PC 20:3_22:5

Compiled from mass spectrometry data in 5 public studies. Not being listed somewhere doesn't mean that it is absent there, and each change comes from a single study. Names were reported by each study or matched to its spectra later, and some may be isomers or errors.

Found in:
  whole body (Haemonchus contortus)  1 study
  breast milk (Homo sapiens)  1 study
  MIA PaCa-2 cells (Homo sapiens)  1 study
  blood serum (Mus musculus)  1 study
  bone marrow-derived macrophages (Mus musculus)  1 study

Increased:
  serum of adult male C57BL/6 mice | high-fat diet vs chow diet, both with plain water | 2.1x (n=11)

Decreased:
  breast milk of lactating women | 3 months after delivery vs at delivery | 1.6x (n=44)